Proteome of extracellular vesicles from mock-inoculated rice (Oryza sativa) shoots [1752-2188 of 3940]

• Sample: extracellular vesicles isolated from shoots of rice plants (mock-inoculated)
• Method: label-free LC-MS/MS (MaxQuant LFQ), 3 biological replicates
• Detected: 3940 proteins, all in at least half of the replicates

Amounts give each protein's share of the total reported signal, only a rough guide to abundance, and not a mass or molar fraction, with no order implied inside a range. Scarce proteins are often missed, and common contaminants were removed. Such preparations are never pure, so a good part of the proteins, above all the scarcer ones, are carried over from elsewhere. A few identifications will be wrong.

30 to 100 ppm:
symbol	description
AGPS2	Glucose-1-phosphate adenylyltransferase small subunit 2, chloroplastic/amyloplastic/cytosolic
AOC	Allene oxide cyclase, chloroplastic
API5	Apoptosis inhibitor 5-like protein API5
CAL1	Defensin-like protein CAL1
CAMK1	Calcium/calmodulin-dependent serine/threonine-protein kinase 1
CDT4	Protein CADMIUM TOLERANCE 4
Cht1	Chitinase 1
CPK18	Calcium-dependent protein kinase 18
CPK3	Calcium-dependent protein kinase 3
CPT1	Coleoptile phototropism protein 1
CUL1	Cullin-1
ERDJ3B	DnaJ protein ERDJ3B
FTSH5/FTSH4	ATP-dependent zinc metalloprotease FTSH 5, mitochondrial
GDH1	Glutamate dehydrogenase 1, mitochondrial
GRXS11	Monothiol glutaredoxin-S11
HSP17.9A	17.9 kDa class I heat shock protein
ILL7	IAA-amino acid hydrolase ILR1-like 7
LOC_Os03g01030	4a-hydroxytetrahydrobiopterin dehydratase
LOC_Os03g02540	COP9 signalosome complex subunit 1, putative, expressed
LOC_Os03g06980	Expressed protein
LOC_Os03g12150	Receptor-like serine/threonine-protein kinase
LOC_Os03g13540	Purple acid phosphatase
LOC_Os03g15120	Imidazole glycerol phosphate synthase hisHF
LOC_Os03g18510	Eukaryotic translation initiation factor 2 alpha subunit family protein, expressed
LOC_Os03g18590	Malonyl CoA-acyl carrier protein transacylase containing protein, expressed
LOC_Os03g19452	Expressed protein
LOC_Os03g31400	RING-type E3 ubiquitin transferase
LOC_Os03g36750	HAD-superfamily hydrolase, subfamily IA, variant 3 containing protein, expressed
LOC_Os03g44620	DNAJ-like protein
LOC_Os03g46340	Os03g0666200 protein
LOC_Os03g48540	HIPL1 protein, putative, expressed
LOC_Os03g51160	Calcium load-activated calcium channel
LOC_Os03g52840	Serine hydroxymethyltransferase
LOC_Os03g54910	Expressed protein
LOC_Os03g60939	Dolichol-phosphate mannosyltransferase subunit 1
LOC_Os03g63090	Actin-related protein 2/3 complex subunit 4
LOC_Os03g63940	Os03g0856400 protein
LOC_Os10g02630	Os10g0115600 protein
LOC_Os10g30750	Appr-1-p processing enzyme family protein, putative, expressed
LOC_Os10g33230	Os10g0470900 protein
LOC_Os10g37480	Os10g0518800 protein
LOC_Os10g38140	glutathione transferase
LOC_Os10g41440	KH domain-containing protein, putative, expressed
LOC_Os11g02450	Elongation factor P, putative, expressed
LOC_Os11g09329	Os11g0199700 protein
LOC_Os11g29190	Small ribosomal subunit protein uS7c
LOC_Os11g31980	Carboxypeptidase
LOC_Os11g38650	Glycosyltransferase
LOC_Os11g41130	Os11g0629200 protein
LOC_Os11g41900	1-acylglycerol-3-phosphate O-acyltransferase
LOC_Os11g44810	Auxin-repressed protein-like protein ARP1, putative, expressed
LOC_Os12g07740	protein-synthesizing GTPase
LOC_Os12g10320	Os12g0204500 protein
LOC_Os12g10560	AP complex subunit sigma
LOC_Os12g16220	Isoflavone reductase, putative, expressed
LOC_Os12g23180	Os12g0420200 protein
LOC_Os12g35610	Os12g0541300 protein
LOC_Os12g37910	GDSL-like Lipase/Acylhydrolase family protein, expressed
LOC_Os12g40010	Expressed protein
LOC_Os12g42550	Methyl-CpG binding domain containing protein, expressed
LOGL7	Probable cytokinin riboside 5'-monophosphate phosphoribohydrolase LOGL7
MSRB5	Peptide methionine sulfoxide reductase B5
NEK6	Serine/threonine-protein kinase Nek6
OAT	Ornithine aminotransferase, mitochondrial
OEP80	Outer envelope protein 80, chloroplastic
OJ1120_B07.121	Polyadenylate-binding protein
OJA1212_C06.19	Os02g0104800 protein
Os01g0121700	Os01g0121700 protein
Os01g0127300	Os01g0127300 protein
Os01g0207400	Os01g0207400 protein
Os01g0223900	Receptor-like serine/threonine-protein kinase
Os01g0226300	Reticulon-like protein
Os01g0512100	Os01g0512100 protein
Os01g0574800	Os01g0574800 protein
Os01g0589800	Os01g0589800 protein
Os01g0656600	Os01g0656600 protein
Os01g0667200	persulfide dioxygenase
Os01g0691700	Serine/threonine-protein phosphatase
Os01g0698000	Os01g0698000 protein
Os01g0707300	Os01g0707300 protein
Os01g0742300	Os01g0742300 protein
Os01g0819900	Os01g0819900 protein
Os01g0849000	Os01g0849000 protein
Os01g0856800	Os01g0856800 protein
Os01g0879200	Dirigent protein
Os01g0924900	Os01g0924900 protein
Os01g0940800	Os01g0940800 protein
Os01g0962400	Ubiquitin-fold modifier 1
Os01g0969100	UDP-D-apiose/UDP-D-xylose synthase
Os02g0194100	Citrate synthase
Os02g0223700	Os02g0223700 protein
Os02g0473200	Os02g0473200 protein
Os02g0525900	Acetyl-coenzyme A synthetase
Os02g0530100	Os02g0530100 protein
Os02g0532500	Germin-like protein 2-4
Os02g0541700	Cytochrome b-c1 complex subunit 6
Os02g0642200	Os02g0642200 protein
Os02g0643500	Os02g0643500 protein
Os02g0717400	Clustered mitochondria protein homolog
Os02g0722800	Os02g0722800 protein
Os02g0750100	Os02g0750100 protein
Os02g0783000	Pectinesterase
Os02g0805200	Proliferating cell nuclear antigen
Os02g0815400	Os02g0815400 protein
Os02g0815500	Alcohol dehydrogenase class-3
Os02g0816300	Os02g0816300 protein
Os03g0158200	DEAD-box ATP-dependent RNA helicase 38
Os03g0344100	Os03g0344100 protein
Os03g0856200	Coatomer subunit zeta
Os03g0857500	Os03g0857500 protein
Os03g0859100	Os03g0859100 protein
Os04g0181100	Os04g0181100 protein
Os04g0376500	Eukaryotic translation initiation factor 3 subunit H
Os04g0405100	Os04g0405100 protein
Os04g0538100	Os04g0538100 protein
Os04g0563801	Os04g0563801 protein
Os04g0606400	alpha-1,2-Mannosidase
Os04g0660500	non-specific serine/threonine protein kinase
Os04g0682800	Os04g0682800 protein
Os04g0683100	Pre-mRNA cleavage factor Im 25 kDa subunit
Os05g0100800	Os05g0100800 protein
Os05g0105000	methionine S-methyltransferase
Os05g0120200	ABC transporter G family member 5
Os05g0141000	Os05g0141000 protein
Os05g0149800	Os05g0149800 protein
Os05g0182100	Os05g0182100 protein
Os05g0190500	Os05g0190500 protein
Os05g0227700	Eukaryotic translation initiation factor 3 subunit L
Os05g0295800	Lactoylglutathione lyase
Os05g0316200	Os05g0316200 protein
Os05g0388500	Ribosomal protein
Os05g0436900	S-acyltransferase
Os05g0467300	Os05g0467300 protein
Os05g0473500	Exocyst subunit Exo70 family protein
Os05g0584200	LEA5
Os05g0593800	non-specific serine/threonine protein kinase
Os06g0132400	Os06g0132400 protein
Os06g0164100	Serine/threonine-protein phosphatase
Os06g0166900	Os06g0166900 protein
Os06g0196900	20 kDa chaperonin, chloroplastic
Os06g0572400	Os06g0572400 protein
Os06g0584200	Os06g0584200 protein
Os06g0611900	Os06g0611900 protein
Os06g0679800	Os06g0679800 protein
Os06g0696400	Xyloglucan endotransglucosylase/hydrolase
Os06g0699900	26S proteasome non-ATPase regulatory subunit 2 homolog
Os07g0295800	Os07g0295800 protein
Os07g0462200	Os07g0462200 protein
Os07g0483500	Os07g0483500 protein
Os07g0529700	Os07g0529700 protein
Os07g0537000	Os07g0537000 protein
Os07g0551400	Os07g0551400 protein
Os07g0555200	Eukaryotic translation initiation factor 4G
Os07g0582400	Os07g0582400 protein
Os07g0619100	Os07g0619100 protein
Os07g0628900	Os07g0628900 protein
Os08g0120600	Fructose-bisphosphate aldolase
Os08g0161700	NADH dehydrogenase [ubiquinone] iron-sulfur protein 6, mitochondrial
Os08g0190300	Os08g0190300 protein
Os08g0200500	Os08g0200500 protein
Os08g0425800	Os08g0425800 protein
Os08g0431500	Os08g0431500 protein
Os08g0474700	Protein transport protein SEC23
Os08g0475400	Os08g0475400 protein
Os08g0502700	alanine--glyoxylate transaminase
Os08g0526300	Os08g0526300 protein
Os08g0550100	Os08g0550100 protein
Os08g0562100	malate dehydrogenase (NADP(+))
Os08g0562600	Os08g0562600 protein
Os08g0566600	Os08g0566600 protein
Os09g0297100	Os09g0297100 protein
Os09g0326900	Os09g0326900 protein
Os09g0373000	Mitochondrial pyruvate carrier
Os09g0535000	Os09g0535000 protein
Os09g0542000	Os09g0542000 protein
Os09g0567366	Os09g0567366 protein
Os11g0484000	Probable bifunctional methylthioribulose-1-phosphate dehydratase/enolase-phosphatase E1
Os12g0126750	Os12g0126750 protein
Os12g0428600	HECT-type E3 ubiquitin transferase
Os12g0520200	Phenylalanine ammonia-lyase
Os12g0632700	Malate dehydrogenase, glyoxysomal
OSJNBa0036E02.28	OSJNBa0036E02.28 protein
OSJNBa0091F23.19	Serine/threonine protein phosphatase 2A regulatory subunit
OSK3/OSK4	Serine/threonine protein kinase OSK3
OsNADPH-1	NADPH oxidoreductase
OsSERK1	non-specific serine/threonine protein kinase
OST3	Probable dolichyl-diphosphooligosaccharide--protein glycosyltransferase subunit 3
P0432B10.23	Os01g0814100 protein
P0702B09.41-2	dihydropyrimidinase
P58B/P58A	DnaJ protein P58IPK homolog B
PAO	Pheophorbide a oxygenase, chloroplastic
PDIL5-4	Protein disulfide isomerase-like 5-4
PIP1-3	Aquaporin PIP 1-3
PL10A	DEAD-box ATP-dependent RNA helicase 37
prx29	Peroxidase
prx3	Peroxidase
prx64	Peroxidase
PRXIIE-1	Peroxiredoxin-2E-1, chloroplastic
PSB28	Photosystem II reaction center PSB28 protein, chloroplastic
PSD2	Phosphatidylserine decarboxylase proenzyme 2
PYL10	Abscisic acid receptor PYL10
RACK1B	Small ribosomal subunit protein RACK1y
RGG2	Guanine nucleotide-binding protein subunit gamma 2
rps3	Small ribosomal subunit protein uS3c
rps7-A	Small ribosomal subunit protein uS7cz/uS7cy
SCAMP2	Secretory carrier-associated membrane protein 2
TBP1	26S proteasome regulatory subunit 6A homolog
TPR3	Protein TPR3
UGD5	UDP-glucose 6-dehydrogenase 5
URA6	UMP-CMP kinase 3
VLN3	Villin-3
XAX1	Beta-1,2-xylosyltransferease XAX1

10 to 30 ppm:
gene	protein name
24K23.3	glucose-6-phosphate 1-epimerase
ACBP4	Acyl-CoA-binding domain-containing protein 4
ACBP6	Acyl-CoA-binding domain-containing protein 6
ACO1	1-aminocyclopropane-1-carboxylate oxidase 1
AGO4B	Protein argonaute 4B
atpE	ATP synthase epsilon chain, chloroplastic
CINV1	Cytosolic invertase 1
CKI1	Casein kinase 1
COPT5.1	Copper transporter 5.1
DPE1	4-alpha-glucanotransferase DPE1, chloroplastic/amyloplastic
EFTS	Elongation factor Ts, mitochondrial
eif-1a-OF2	Eukaryotic translation initiation factor 4C
EIF4A3A/EIF4A3B	Eukaryotic initiation factor 4A-III homolog A
ERDJ2	DnaJ protein ERDJ2
ERG3	Elicitor-responsive protein 3
FTIP7	FT-interacting protein 7
GSTU6	Probable glutathione S-transferase GSTU6
GYRB	DNA gyrase subunit B, chloroplastic/mitochondrial
HEMB	Delta-aminolevulinic acid dehydratase, chloroplastic
HOS58/HOS59	Homeobox protein knotted-1-like 2
HXK3	Hexokinase-3
HXK7	Hexokinase-7
LFNR1	Ferredoxin--NADP reductase, leaf isozyme 1, chloroplastic
LOC_Os03g02960	Nascent polypeptide-associated complex alpha subunit, putative, expressed
LOC_Os03g10120	COP9 signalosome complex subunit 4
LOC_Os03g12300	HEAT repeat family protein, expressed
LOC_Os03g14250	Expressed protein
LOC_Os03g14900	NB-ARC domain containing protein, expressed
LOC_Os03g17580	Large ribosomal subunit protein uL10c
LOC_Os03g27010	Expressed protein
LOC_Os03g57040	AP complex subunit sigma
LOC_Os03g57100	Os03g0784400 protein
LOC_Os03g57760	25.3 kDa vesicle transport protein, putative, expressed
LOC_Os03g58130	Os03g0795500 protein
LOC_Os03g60550	NEDD8-activating enzyme E1 regulatory subunit
LOC_Os03g61060	Os03g0825800 protein
LOC_Os03g62740	GDSL-motif lipase/hydrolase family protein, putative, expressed
LOC_Os03g63400	Nascent polypeptide-associated complex subunit beta
LOC_Os03g64320	Expressed protein
LOC_Os10g23120	NAD(P)H-hydrate epimerase
LOC_Os10g28320	Auxin-induced protein PCNT115, putative, expressed
LOC_Os10g31950	acetyl-CoA C-acyltransferase
LOC_Os10g33630	Adaptin ear-binding coat-associated protein 2, putative, expressed
LOC_Os10g34180	Nascent polypeptide-associated complex subunit beta
LOC_Os11g01600	Macrophage migration inhibitory factor family protein, expressed
LOC_Os11g03380	Expressed protein
LOC_Os11g24450	Mitochondrial carrier protein, expressed
LOC_Os11g29700	Expressed protein
LOC_Os11g33394	Expressed protein
LOC_Os11g37640	ADP-ribosylation factor-like protein 5, putative, expressed
LOC_Os11g47820	Glucan endo-1,3-beta-glucosidase, putative, expressed
LOC_Os12g08170	Dihydrolipoamide acetyltransferase component of pyruvate dehydrogenase complex
LOC_Os12g10730	glutathione transferase
LOC_Os12g12470	NADP-dependent oxidoreductase P1, putative, expressed
LOC_Os12g21798	Small ribosomal subunit protein eS1
LOC_Os12g22284	ABC-2 type transporter family protein, expressed
LOC_Os12g35570	Tryptophan--tRNA ligase, cytoplasmic
LOC_Os12g37060	Expressed protein
LOC_Os12g38610	non-specific serine/threonine protein kinase
LYSA	Probable diaminopimelate decarboxylase, chloroplastic
MFT1	Protein MOTHER of FT and TFL1 homolog 1
MOR1	Protein MOR1
MPK1	Mitogen-activated protein kinase 1
MSRA4	Peptide methionine sulfoxide reductase A4, chloroplastic
nad3	NADH-ubiquinone oxidoreductase chain 3
NPP1	Purple acid phosphatase
Os01g0140100	Os01g0140100 protein
Os01g0141100	Os01g0141100 protein
Os01g0227200	non-specific serine/threonine protein kinase
Os01g0229200	Os01g0229200 protein
Os01g0236000	Os01g0236000 protein
Os01g0254900	Os01g0254900 protein
Os01g0290000	Os01g0290000 protein
Os01g0301900	Os01g0301900 protein
Os01g0314300	Os01g0314300 protein
Os01g0360600	Dephospho-CoA kinase
Os01g0546800	Pectate lyase
Os01g0560200	Os01g0560200 protein
Os01g0571100	Os01g0571100 protein
Os01g0586600	Os01g0586600 protein
Os01g0610500	Protein YIP
Os01g0672500	Os01g0672500 protein
Os01g0703600	Os01g0703600 protein
Os01g0708600	Trafficking protein particle complex subunit
Os01g0750600	non-specific serine/threonine protein kinase
Os01g0818700	Os01g0818700 protein
Os01g0837500	RuvB-like helicase
Os01g0840100	70 kDa heat shock protein
Os01g0866700	Os01g0866700 protein
Os01g0883900	Os01g0883900 protein
Os01g0898300	Os01g0898300 protein
Os01g0948500	Os01g0948500 protein
Os02g0102700	Small nuclear ribonucleoprotein Sm D3
Os02g0109100	Diphosphomevalonate decarboxylase
Os02g0203700	Os02g0203700 protein
Os02g0205200	Os02g0205200 protein
Os02g0229400	Os02g0229400 protein
Os02g0246300	Os02g0246300 protein
Os02g0328300	Os02g0328300 protein
Os02g0556100	Os02g0556100 protein
Os02g0564400	Os02g0564400 protein
Os02g0621700	Succinate--CoA ligase [ADP-forming] subunit beta, mitochondrial
Os02g0717100	Os02g0717100 protein
Os02g0734800	Os02g0734800 protein
Os02g0739600	Pyruvate dehydrogenase E1 component subunit alpha-1, mitochondrial
Os02g0744000	Os02g0744000 protein
Os02g0771600	1-aminocyclopropane-1-carboxylate oxidase 1
Os02g0805600	Os02g0805600 protein
Os03g0143300	Os03g0143300 protein
Os03g0157600	Os03g0157600 protein
Os03g0298800	U2 small nuclear ribonucleoprotein B''
Os03g0397600	glucan endo-1,3-beta-D-glucosidase
Os03g0651800	Putative germin-like protein 3-2
Os03g0689900	Tetratricopeptide repeat protein 38
Os03g0718800	Os03g0718800 protein
Os03g0733400	Zinc finger BED domain-containing protein RICESLEEPER 2
Os03g0758100	Alpha-1,4 glucan phosphorylase
Os03g0767500	Thioredoxin-like protein HCF164, chloroplastic
Os03g0807500	Os03g0807500 protein
Os03g0823100	Os03g0823100 protein
Os04g0155000	Os04g0155000 protein
Os04g0337500	Probable aldo-keto reductase 1
Os04g0428900	COP9 signalosome complex subunit 8
Os04g0482800	Os04g0482800 protein
Os04g0527800	Os04g0527800 protein
Os04g0534400	Os04g0534400 protein
Os04g0611267	Os04g0611267 protein
Os04g0619400	Os04g0619400 protein
Os04g0635800	Os04g0635800 protein
Os04g0636900	Os04g0636900 protein
Os04g0663700	Os04g0663700 protein
Os05g0103100	Os05g0103100 protein
Os05g0171200	Os05g0171200 protein
Os05g0344200	Os05g0344200 protein
Os05g0346100	Os05g0346100 protein
Os05g0361200	Ferrochelatase-2, chloroplastic
Os05g0378900	Conserved oligomeric Golgi complex subunit 5
Os05g0380300	Os05g0380300 protein
Os05g0465100	Os05g0465100 protein
Os05g0486100	non-specific serine/threonine protein kinase
Os05g0535700	Os05g0535700 protein
Os05g0542800	Os05g0542800 protein
Os06g0105400	Dihydrolipoamide acetyltransferase component of pyruvate dehydrogenase complex
Os06g0115100	Os06g0115100 protein
Os06g0121100	Os06g0121100 protein
Os06g0142700	Os06g0142700 protein
Os06g0150400	Os06g0150400 protein
Os06g0174400	Os06g0174400 protein
Os06g0185900	Glutathione peroxidase
Os06g0210200	N-acyl-aliphatic-L-amino acid amidohydrolase
Os06g0233400	Defective in cullin neddylation protein
Os06g0245700	Alpha-mannosidase
Os06g0260500	very-long-chain 3-oxoacyl-CoA synthase
Os06g0300800	Os06g0300800 protein
Os06g0320100	Os06g0320100 protein
Os06g0320700	Selenoprotein O
Os06g0531200	Os06g0531200 protein
Os06g0553200	Os06g0553200 protein
Os06g0608800	Os06g0608800 protein
Os06g0609600	Os06g0609600 protein
Os06g0716000	Os06g0716000 protein
Os07g0133700	peptidylprolyl isomerase
Os07g0204900	Zeta-carotene desaturase
Os07g0209100	galactinol--sucrose galactosyltransferase
Os07g0211900	Os07g0211900 protein
Os07g0250501	Os07g0250501 protein
Os07g0489800	Os07g0489800 protein
Os07g0516200	Os07g0516200 protein
Os07g0553633	Receptor-like serine/threonine-protein kinase
Os07g0565700	Os07g0565700 protein
Os07g0616600	Small ribosomal subunit protein uS2
Os07g0619800	Os07g0619800 protein
Os07g0627800	Os07g0627800 protein
Os07g0646100	Probable protein phosphatase 2C 65
Os07g0656900	Carboxypeptidase
Os07g0663800	Os07g0663800 protein
Os07g0679300	Alpha-galactosidase
Os07g0694300	Peroxidase
Os08g0203600	Os08g0203600 protein
Os08g0224700	26S proteasome non-ATPase regulatory subunit 1 homolog
Os08g0239300	Os08g0239300 protein
Os08g0359000	Os08g0359000 protein
Os08g0431300	Dihydrolipoamide acetyltransferase component of pyruvate dehydrogenase complex
Os08g0434100	Os08g0434100 protein
Os08g0512500	Os08g0512500 protein
Os08g0524000	Signal recognition particle receptor subunit beta
Os08g0549300	Acyl carrier protein
Os08g0556600	NADH dehydrogenase [ubiquinone] iron-sulfur protein 5
Os08g0562500	Os08g0562500 protein
Os09g0339000	Os09g0339000 protein
Os09g0356800	Os09g0356800 protein
Os09g0370200	Os09g0370200 protein
Os09g0378300	leucine--tRNA ligase
Os09g0397300	alpha,alpha-trehalose-phosphate synthase (UDP-forming)
Os09g0441400	Os09g0441400 protein
Os09g0462100	Os09g0462100 protein
Os09g0509200	Pyruvate dehydrogenase E1 component subunit beta-2, mitochondrial
Os09g0565200	Os09g0565200 protein
Os10g0325400	Os10g0325400 protein
Os10g0477800	Os10g0477800 protein
Os10g0576000	Os10g0576000 protein
Os11g0541600	Os11g0541600 protein
Os11g0587500	Os11g0587500 protein
P0045D08.120	Chloride channel protein
P0696G06.11	Selenoprotein F
PAB1	Proteasome subunit alpha type-2
PDIL5-1	Protein disulfide isomerase-like 5-1
PibH8	Os08g0539700 protein
PIMT1	protein-L-isoaspartate(D-aspartate) O-methyltransferase
PLP2	Patatin-like protein 2
prx55	Peroxidase
PRXIIE-2	Peroxiredoxin-2E-2, chloroplastic
RPL18	Large ribosomal subunit protein uL18c
RPL3B	Ribosomal protein L3
RPN7	26S proteasome non-ATPase regulatory subunit 6
RPS26	Small ribosomal subunit protein eS26
SECY	Preprotein translocase subunit SECY, chloroplastic
STT3B	Dolichyl-diphosphooligosaccharide--protein glycosyltransferase subunit STT3B
SWEET4	Bidirectional sugar transporter SWEET4
TIF3K1	Eukaryotic translation initiation factor 3 subunit K
TRS130	Trafficking protein particle complex II-specific subunit 130 homolog
UAM2	Probable inactive UDP-arabinopyranose mutase 2
VTE4	Probable tocopherol O-methyltransferase, chloroplastic
XIAO	Probable inactive leucine-rich repeat receptor kinase XIAO
ycf4	Photosystem I assembly protein Ycf4